## Mus musculus Voltage-dependent calcium channel gamma-2 subunit (Cacng2) [O88602]

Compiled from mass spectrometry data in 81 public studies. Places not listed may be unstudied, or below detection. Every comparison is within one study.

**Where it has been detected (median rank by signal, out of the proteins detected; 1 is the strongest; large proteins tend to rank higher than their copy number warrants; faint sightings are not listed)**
dentate gyrus [rank 1300 of 4700 (1 study)]
cerebellum [rank 1500 of 6000 (7 studies, 780 to 2300)]
frontal cortex [rank 2000 of 5400 (2 studies, 1300 to 2600)]
cerebral cortex [rank 2900 of 6300 (9 studies, middle half 2800 to 3200)]
brain [rank 2800 of 6000 (20 studies, middle half 2300 to 3400)]
thalamus [rank 3600 of 8800 (1 study)]
cortex [rank 2800 of 5400 (2 studies, 2800 to 2900)]
striatum [rank 3300 of 7200 (4 studies, 1800 to 4300)]
hippocampus [rank 2800 of 5400 (22 studies, middle half 2500 to 3300)]
prefrontal cortex [rank 3000 of 5600 (4 studies, 2600 to 3500)]
hippocampal neurons [rank 4200 of 7300 (2 studies, 4000 to 4300)]
retina [rank 4300 of 7500 (2 studies, 3900 to 4700)]
hypothalamus [rank 4400 of 7100 (2 studies, 4300 to 4500)]
liver [rank 5200 of 8100 (2 studies, 3800 to 6600)]
primary neurons [rank 5800 of 9200 (1 study)]
kidney [rank 6900 of 11000 (1 study)]

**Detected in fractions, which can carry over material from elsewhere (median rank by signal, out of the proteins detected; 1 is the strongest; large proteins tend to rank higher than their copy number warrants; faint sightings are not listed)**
cerebellum, synaptic membranes [rank 660 of 3000 (1 study)]
cerebral cortex, synaptoneurosomes [rank 1400 of 8600 (1 study)]
prefrontal cortex, synaptic membranes [rank 870 of 3100 (1 study)]
brain, synaptoneurosomes [rank 1200 of 4300 (1 study)]
cerebral cortex, synaptosomes [rank 2000 of 8100 (1 study)]
hippocampus, synaptosomes [rank 2400 of 8100 (1 study)]

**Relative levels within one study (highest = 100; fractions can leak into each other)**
cerebellum 100, cerebral cortex 56, hippocampus 48
brain 100, liver 27, kidney 24
dorsal spinal cord 100
cerebellum 100, frontal cortex 52, tectum 39, striatum 32, down to septum 18

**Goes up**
4 weeks vs 1 week of age — brain of C57BL/6J mice — 3.1-fold (n=9)

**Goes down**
type 2 diabetes (DMSO vehicle) vs healthy control — hippocampus of adult mice — 1.8-fold (n=4)

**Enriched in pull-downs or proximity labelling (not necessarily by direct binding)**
astrocyte TurboID endfoot pull-down vs tdTomato control pull-down, both PBS-injected — streptavidin pull-downs of biotinylated proteins from isolated cortical blood vessels of adult mice with astrocyte-specific AAV expression — 4-fold (n=3)
PSD95 turboID vs cytosolic turboID — streptavidin pull-downs of biotinylated proteins from mouse cortical neurons — 4.6-fold (n=2)
PSD95 turboID vs no turboID — streptavidin pull-downs of biotinylated proteins from mouse cortical neurons — 5.3-fold (n=2)
PSD95 BioID pull-down vs luciferase BioID control — BioID streptavidin pull-downs from cultured mouse cortical neurons — 2.4-fold (n=3)
GRIA2 BioID pull-down vs luciferase BioID control — BioID streptavidin pull-downs from cultured mouse cortical neurons — 2.3-fold (n=3)
PSD95 intrabody-TurboID vs control TurboID, wild-type mice, 1 month — biotinylated proteins captured from hippocampal CA1 pyramidal neurons of mice — 8.6-fold (n=4)
PSD95 intrabody-TurboID vs control TurboID, AppNL-G-F mice, 1 month — biotinylated proteins captured from hippocampal CA1 pyramidal neurons of mice — 6.8-fold (n=4)
PSD95 intrabody-TurboID vs control TurboID, wild-type mice, 6 months — biotinylated proteins captured from hippocampal CA1 pyramidal neurons of mice — 6-fold (n=4)
PSD95 intrabody-TurboID vs control TurboID, AppNL-G-F mice, 6 months — biotinylated proteins captured from hippocampal CA1 pyramidal neurons of mice — 6.1-fold (n=4); this study has 3 more such comparisons
PSD95-FLAG pull-down vs no-FLAG control — anti-FLAG pull-downs from hippocampus of P150 mice — quantified only in P150 hippocampus WT (n=3)
PSD-targeted TurboID vs no TurboID — streptavidin pull-downs from somatosensory cortex of Tlx3-Cre mice (layer 5 IT neurons) — 7.2-fold (n=2)
PSD-targeted TurboID vs cytoplasmic TurboID — streptavidin pull-downs from somatosensory cortex of Tlx3-Cre mice (layer 5 IT neurons) — 5.3-fold (n=3)
PSD-targeted TurboID vs no TurboID — streptavidin pull-downs from somatosensory cortex of Sim1-Cre mice (layer 5 PT neurons) — 4.8-fold (n=2)
PSD-targeted TurboID vs cytoplasmic TurboID — streptavidin pull-downs from somatosensory cortex of Sim1-Cre mice (layer 5 PT neurons) — 3.1-fold (n=3)

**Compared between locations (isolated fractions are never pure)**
isolated brain endothelial cells vs full brain tissue — Mus musculus — quantified only in Full brain (n=4)
cerebellum vs frontal cortex — Mus musculus — 1.8-fold higher (n=8)
dorsal spinal cord vs dorsal root ganglia — Mus musculus — quantified only in Spinal cord (n=6)
kidney vs brain — Mus musculus — 17-fold lower (n=2)
kidney vs brain — Mus musculus — 4.3-fold lower (n=2)
liver vs brain — Mus musculus — 2.1-fold lower (n=2)
liver vs brain — Mus musculus — 3.8-fold lower (n=2)

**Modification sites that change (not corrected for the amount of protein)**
S249 phosphorylation (O88602): pilocarpine-induced status epilepticus vs mock treatment, both 24 h after, diazepam given to both — hippocampus of adult male C57BL/6N mice — 1.4-fold lower (n=4)
S253 phosphorylation (O88602): pilocarpine-induced status epilepticus vs mock treatment, both 24 h after, diazepam given to both — hippocampus of adult male C57BL/6N mice — 1.3-fold lower (n=4)
T283 phosphorylation (O88602): high KCl (56 mM, 5 min) vs low KCl (5.6 mM, 5 min) — cultured hippocampal neurons from mouse embryos (DIV21) — 2.1-fold lower (n=4)